## ERAP2 (Endoplasmic reticulum aminopeptidase 2) in Homo sapiens (entries 1 to 248 of 496)

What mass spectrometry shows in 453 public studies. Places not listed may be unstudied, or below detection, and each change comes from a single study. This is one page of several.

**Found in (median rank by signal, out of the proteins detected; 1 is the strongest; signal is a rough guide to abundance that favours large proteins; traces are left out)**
- N/TERT-1 keratinocytes	#380 of 6900 (1 study)
- dermal microvascular endothelial cells	#400 of 6500 (1 study)
- pericytes	#490 of 6500 (1 study)
- giant cell tumor of bone cells	#520 of 7000 (1 study)
- SNU-423 cells	#520 of 6600 (1 study)
- DKFZ-BT66 cells	#500 of 5700 (1 study)
- bone marrow stromal stem cells	#410 of 3700 (1 study)
- Hs 766T cells	#340 of 2400 (2 studies, 270 to 410)
- pleura	#530 of 5500 (1 study)
- SCC61 cells	#450 of 3300 (1 study)
- NB4 cells	#490 of 3800 (1 study)
- pericytes (Homo sapiens with Human immunodeficiency virus 1 with Severe acute respiratory syndrome coronavirus 2)	#660 of 6500 (1 study)
- RC-K8 cells	#770 of 7800 (1 study)
- endothelial cells	#580 of 4300 (1 study)
- placenta barrier model	#760 of 7000 (1 study)
- pericytes (Homo sapiens with Severe acute respiratory syndrome coronavirus 2)	#730 of 6500 (1 study)
- Capan-2 cells	#450 of 2400 (3 studies, 430 to 1200)
- GAMG cells	#790 of 7000 (2 studies, 360 to 1200)
- K029A cells	#790 of 6600 (1 study)
- HMy2.C1R cells	#940 of 7700 (1 study)
- renal proximal tubular epithelial cells	#950 of 7500 (1 study)
- renal proximal tubular epithelial cells (Homo sapiens with BK polyomavirus)	#950 of 7500 (1 study)
- astrocytes (Homo sapiens with Human immunodeficiency virus 1 with Severe acute respiratory syndrome coronavirus 2)	#830 of 5600 (1 study)
- activated CD4+ T cells	#650 of 3400 (1 study)
- DKFZ-BT40 cells	#840 of 5600 (1 study)
- OE33 cells	#760 of 4600 (2 studies, 740 to 770)
- EGI-1 cells	#860 of 5800 (1 study)
- CD8+ CAR-T cells	#900 of 6400 (1 study)
- valve interstitial cells	#980 of 7600 (1 study)
- astrocytes (Homo sapiens with Severe acute respiratory syndrome coronavirus 2)	#850 of 5600 (1 study)
- MOLT-4 cells	#850 of 5600 (2 studies, 570 to 1100)
- HSMM-C3 cells	#740 of 4100 (1 study)
- ARPE-19 cells	#1000 of 8300 (1 study)
- peripheral blood mononuclear cells	#920 of 5900 (5 studies, 320 to 2300)
- NCI-H929 cells	#1100 of 8500 (1 study)
- JJN-3 cells	#1100 of 8400 (1 study)
- induced regulatory T cells	#730 of 3500 (1 study)
- P12-ICHIKAWA cells	#730 of 3300 (1 study)
- synovial membrane	#1100 of 7000 (1 study)
- Hs 578T cells	#960 of 5600 (2 studies, 870 to 1100)
- CD4+CCR6+ T cells	#920 of 5000 (1 study)
- SNU-387 cells	#1100 of 6300 (2 studies, 510 to 1600)
- naive T cells	#980 of 5400 (1 study)
- urothelial tumor cells	#820 of 3700 (1 study)
- KARPAS-45 cells	#780 of 3400 (1 study)
- blood outgrowth endothelial cells	#1200 of 8300 (1 study)
- iPSC-derived astrocytes	#1100 of 6800 (3 studies, 1100 to 2500)
- Calu-3 cells	#1200 of 7400 (2 studies, 1100 to 1400)
- CD3+ T cells	#780 of 3100 (1 study)
- myotubes	#980 of 4800 (1 study)
- monocyte-derived mature dendritic cells	#880 of 3900 (1 study)
- HFFF-TERT fibroblasts (Homo sapiens with human cytomegalovirus)	#1100 of 5800 (1 study)
- PNT1A cells	#1100 of 5300 (1 study)
- kidney endothelial cells	#1400 of 8500 (1 study)
- CuFi-5 cells	#900 of 3700 (1 study)
- regulatory T cells	#830 of 3100 (1 study)
- fibroblasts (Homo sapiens with Human betaherpesvirus 5)	#1200 of 6900 (1 study)
- astrocytes	#1100 of 4800 (2 studies, 940 to 1200)
- cancer-associated fibroblasts	#1200 of 6700 (2 studies, 1200 to 1300)
- Calu-3 cells (Homo sapiens with Severe acute respiratory syndrome coronavirus 2)	#1300 of 7400 (4 studies, 290 to 2000)
- conventional CD4+ T cells	#840 of 3000 (1 study)
- blood plasma	#430 of 780 (2 studies, 220 to 650)
- brain endothelial cells	#1400 of 8500 (1 study)
- QH cells	#940 of 3500 (1 study)
- SKOV3-IP1 cells	#1300 of 6300 (1 study)
- GSC456 glioblastoma stem cells	#1300 of 7000 (1 study)
- BxPC-3 cells	#920 of 3300 (3 studies, 910 to 1300)
- urothelial cells	#1400 of 7500 (1 study)
- ovarian clear cell carcinoma cells	#1300 of 6100 (1 study)
- urothelial cells (Homo sapiens with BK polyomavirus)	#1500 of 7500 (1 study)
- SCaBER cells	#1200 of 5400 (1 study)
- NALM-6 cells	#1500 of 8100 (1 study)
- SW1710 cells	#850 of 2500 (1 study)
- memory T cells	#1300 of 5500 (1 study)
- internal thoracic artery endothelial cells	#930 of 3000 (1 study)
- intermediate monocytes	#1100 of 4100 (1 study)
- KGN cells	#1100 of 4100 (3 studies, 520 to 1500)
- LS1034 cells	#1600 of 7900 (1 study)
- cultured cancer cells	#1600 of 8300 (1 study)
- cardiac endothelial cells	#1600 of 8400 (1 study)
- HPAF-II cells	#930 of 2700 (3 studies, 710 to 1000)
- organotypic epidermis	#1500 of 6700 (1 study)
- urothelial tumoroids	#1100 of 3800 (1 study)
- umbilical vein endothelial cells	#1400 of 5900 (3 studies, 1000 to 1400)
- appendix	#810 of 2000 (1 study)
- LP-1 cells	#1600 of 8100 (1 study)
- JSQ-3 cells	#1000 of 3300 (1 study)
- SU.86.86 cells	#1700 of 7900 (1 study)
- MDA-MB-435 cells	#850 of 2000 (1 study)
- dental pulp stem cells	#1200 of 4400 (1 study)
- RT-112 cells	#960 of 2600 (1 study)
- JHOC-5 cells	#1600 of 6900 (2 studies)
- pancreatic tumor	#1700 of 7600 (3 studies, 1600 to 2300)
- temporal artery	#1300 of 4200 (1 study)
- lung endothelial cells	#1800 of 8500 (1 study)
- HFFF-TERT fibroblasts	#1700 of 6900 (2 studies, 770 to 2500)
- GP2d cells	#1600 of 6200 (1 study)
- HFF-1 cells (Homo sapiens with Human betaherpesvirus 5)	#1400 of 5100 (1 study)
- coronary artery endothelial cells	#1300 of 3900 (4 studies, 290 to 2900)
- HFFF-TERT fibroblasts (Homo sapiens with Vaccinia virus)	#1700 of 6900 (2 studies, 840 to 2600)
- brain microvascular endothelial cells	#1500 of 4900 (5 studies, 1300 to 2000)
- ovary	#1200 of 3600 (2 studies, 1000 to 1500)
- SK-OV-3 cells	#1400 of 4400 (4 studies, 1200 to 2200)
- fibroblasts (Homo sapiens with Murine respirovirus)	#1800 of 7300 (1 study)
- visceral adipose tissue	#1000 of 2300 (1 study)
- melanoma	#1800 of 7400 (2 studies, 1200 to 2500)
- fibroblasts	#1800 of 7300 (3 studies, 1500 to 3100)
- H441 cells	#1900 of 7700 (2 studies, 1800 to 2000)
- Hep3B2.1-7 cells	#1700 of 6600 (1 study)
- pancreatic ductal adenocarcinoma cells	#820 of 1400 (1 study)
- leukemic stem/progenitor cells	#1900 of 7800 (1 study)
- HPNE cells	#1600 of 4900 (1 study)
- bone marrow plasma cells	#1600 of 4900 (2 studies, 660 to 2500)
- MM.1S cells	#1700 of 5900 (7 studies, 840 to 3600)
- HMC3 cells	#2000 of 8100 (2 studies, 1600 to 2500)
- RPTEC/TERT1 cells	#1300 of 3300 (2 studies, 1300 to 1400)
- CHLA-266 cells	#1200 of 2700 (1 study)
- AML blasts	#1800 of 5800 (2 studies)
- DAOY cells	#1800 of 5900 (2 studies, 1100 to 2500)
- OECM-1 cells	#1900 of 6700 (1 study)
- SK-HEP-1 cells	#1400 of 3600 (1 study)
- intracellular in epithelial cells (Pseudomonas aeruginosa with Homo sapiens)	#1500 of 4200 (1 study)
- trophectoderm stem cells	#1300 of 3000 (1 study)
- OKF6/TERT1 cells	#1500 of 4100 (1 study)
- A-498 cells	#1700 of 5300 (2 studies, 1400 to 2000)
- cardiac fibroblasts	#1500 of 3900 (1 study)
- HT-1080 cells	#2200 of 8200 (3 studies, 1100 to 2800)
- 786-O cells	#970 of 1600 (1 study)
- skin	#1600 of 4700 (5 studies, 1200 to 2800)
- metastatic pancreatic ductal adenocarcinoma tumor	#2000 of 7000 (1 study)
- CD8+ T cells	#1200 of 2500 (2 studies, 1000 to 1400)
- esophagus	#1600 of 4600 (2 studies, 980 to 2300)
- peripheral blood leukocytes	#1500 of 4100 (1 study)
- HFFF-TERT fibroblasts (Homo sapiens with Human betaherpesvirus 5)	#2000 of 7000 (2 studies, 1200 to 2900)
- osteosarcoma cells	#2100 of 7100 (1 study)
- low-grade serous ovarian carcinoma cell lines	#1800 of 5500 (1 study)
- HUVEC	#2100 of 7500 (4 studies, 930 to 3200)
- choroid plexus organoids	#2000 of 6300 (1 study)
- bone marrow mesenchymal stem cells	#1800 of 5500 (2 studies, 1800 to 1900)
- CCRF-CEM cells	#1500 of 3600 (1 study)
- SUIT-2 cells	#1200 of 2500 (1 study)
- CHP-212 cells	#1100 of 1900 (1 study)
- BT40 cells	#1700 of 4600 (1 study)
- bronchial epithelial cells	#1900 of 5500 (1 study)
- nasal mucosa	#1600 of 4000 (1 study)
- breast tumor	#2100 of 6700 (1 study)
- peripheral blood leukemia cells	#2000 of 5600 (3 studies, 1700 to 2600)
- LOUCY cells	#1600 of 3600 (1 study)
- HBEC3-KT cells	#1800 of 4600 (1 study)
- HLE-B3 cells	#1800 of 4600 (1 study)
- Caco-2 cells	#2100 of 6300 (2 studies, 2000 to 2300)
- jejunal enterocytes	#2100 of 6200 (1 study)
- A2780 cells	#2100 of 6100 (2 studies, 1800 to 2400)
- bronchial epithelial cells (Homo sapiens with Severe acute respiratory syndrome-related coronavirus)	#2000 of 5400 (1 study)
- T cells	#1700 of 3700 (5 studies, 1300 to 2400)
- C1R cells	#1300 of 2200 (1 study)
- bronchial epithelial cells (Homo sapiens with Severe acute respiratory syndrome coronavirus 2)	#2000 of 5400 (1 study)
- HFFF2 cells	#2200 of 6700 (1 study)
- SW1990 cells	#2300 of 7000 (1 study)
- Jurkat cells	#2300 of 6700 (12 studies, middle half 1500 to 3400)
- SD-1 cells	#2100 of 5700 (1 study)
- D283 Med cells	#2800 of 9600 (1 study)
- TT cells	#2500 of 8100 (1 study)
- AMO-1 cells	#2100 of 5300 (1 study)
- craniopharyngioma	#1700 of 3600 (1 study)
- SUIT-2.028 cells	#1200 of 1700 (1 study)
- intestine	#1500 of 2600 (1 study)
- peripheral blood AML blasts	#2100 of 5500 (1 study)
- liver metastasis	#2400 of 7000 (1 study)
- lymphoma cell lines	#2800 of 9100 (1 study)
- NCI-H292 cells	#1300 of 2000 (1 study)
- MUTZ-3 cells	#1900 of 4200 (1 study)
- ileum	#1700 of 3500 (1 study)
- HT-29 cells	#2800 of 9100 (3 studies, 2000 to 3400)
- mobilized peripheral blood CD34+ cells	#2700 of 8300 (1 study)
- HL-60 cells	#2200 of 5500 (2 studies, 1600 to 2800)
- N/TERT keratinocytes	#2000 of 4700 (1 study)
- U-87 MG cells	#2600 of 7900 (2 studies, 2500 to 2800)
- SUM159PT cells	#2200 of 5600 (5 studies, 1500 to 4300)
- Burkitt lymphoma tumor	#2100 of 4900 (1 study)
- UMRC-2 cells	#1500 of 2400 (1 study)
- low-grade serous ovarian cancer cells	#1700 of 3400 (1 study)
- lung	#2300 of 5800 (5 studies, 1600 to 3000)
- jejunal mucosa	#2400 of 6400 (1 study)
- pelvis	#2300 of 5400 (1 study)
- lung tumor	#2500 of 6600 (3 studies, 2400 to 3800)
- umbilical cord blood	#1400 of 2200 (1 study)
- hepatocytes	#2200 of 5200 (1 study)
- DU145 cells	#2500 of 6200 (2 studies, 2000 to 2900)
- dermal fibroblasts	#2300 of 5700 (5 studies, 2100 to 3400)
- aortic endothelial cells	#2900 of 8600 (1 study)
- keratinocytes	#2000 of 4200 (3 studies, 1600 to 2300)
- T-ALL cells	#1400 of 2100 (1 study)
- thymus	#1700 of 3100 (1 study)
- KM12L4a cells	#2400 of 5600 (1 study)
- chronic lymphocytic leukemia cells	#2000 of 3800 (3 studies, 1600 to 2800)
- tumor pericytes	#2400 of 5600 (1 study)
- ME-1 cells	#2400 of 5800 (1 study)
- endothelial colony forming cells	#2900 of 8300 (1 study)
- epidermis of skin equivalent	#1900 of 3700 (1 study)
- articular chondrocytes	#2700 of 7200 (1 study)
- bladder cancer cell lines	#2200 of 4900 (1 study)
- monocyte-derived mature dendritic cells (Homo sapiens with Human alphaherpesvirus 1)	#2000 of 3900 (1 study)
- CD34+ hematopoietic stem/progenitor cells	#2700 of 7000 (1 study)
- blood neutrophils	#2000 of 3900 (2 studies, 1500 to 2500)
- JeKo-1 cells	#2400 of 5500 (1 study)
- HFF-1 cells	#2400 of 5400 (1 study)
- occipital artery	#2100 of 4200 (1 study)
- KG-1 cells	#2500 of 6000 (1 study)
- monocytes	#1800 of 3000 (1 study)
- brown adipocytes	#1800 of 3100 (1 study)
- PL-21 cells	#2500 of 5700 (1 study)
- kidney cortex	#2600 of 6200 (1 study)
- monocyte-derived mature dendritic cells (Homo sapiens with Human alphaherpesvirus 2)	#2100 of 3900 (1 study)
- RPMI-8226 cells	#2600 of 6200 (2 studies, 2000 to 3200)
- oral squamous cell carcinoma	#2200 of 4600 (1 study)
- bronchoalveolar lavage fluid	#2300 of 4600 (1 study)
- LPS141 cells	#2700 of 6600 (1 study)
- pelvis bone marrow	#2500 of 5500 (1 study)
- LX-2 cells	#2900 of 7300 (2 studies, 1200 to 4500)
- monocyte-derived macrophages	#2400 of 5000 (4 studies, 1400 to 3600)
- colorectal adenoma	#2700 of 6300 (2 studies, 2600 to 2800)
- HCCLM3 cells	#2600 of 5800 (1 study)
- skull bone marrow	#2300 of 4300 (1 study)
- AML cells	#2700 of 6300 (2 studies, 1400 to 4100)
- tumor	#2700 of 6200 (1 study)
- epithelium overlying fibroblastic foci	#1700 of 2500 (1 study)
- MNT-1 cells	#2600 of 5800 (2 studies, 1600 to 3700)
- KM12SM cells	#2900 of 6700 (1 study)
- SW1463 cells	#3200 of 8600 (1 study)
- PEER cells	#2000 of 3400 (1 study)
- olfactory mucosa	#2000 of 3300 (1 study)
- HGEK-16 gingival keratinocytes (Homo sapiens with Aggregatibacter actinomycetemcomitans)	#2100 of 3300 (1 study)
- meninges	#2000 of 3100 (1 study)
- glioblastoma cells	#2900 of 6800 (4 studies, 420 to 3600)
- vertebra	#2700 of 5700 (1 study)
- cytotrophoblast progenitor cells	#1900 of 2900 (1 study)
- skull	#2300 of 4200 (2 studies, 1700 to 3000)
- liver	#2500 of 5000 (12 studies, middle half 2100 to 2800)
- colon organoids	#2600 of 5100 (2 studies, 1700 to 3400)
- head and neck squamous cell carcinoma tumor	#3500 of 9200 (1 study)
- thoracic aorta	#3000 of 6800 (1 study)
- colorectal cancer organoids	#2900 of 6200 (1 study)
- lentoid bodies	#3400 of 8700 (1 study)
- HGEK-16 gingival keratinocytes (Homo sapiens with Aggregatibacter aphrophilus)	#2100 of 3300 (1 study)
- synovial fibroblasts	#2800 of 6000 (1 study)
- hCMEC/D3 cells	#2700 of 5500 (2 studies, 2200 to 3200)
- SK-N-SH cells	#2100 of 3300 (1 study)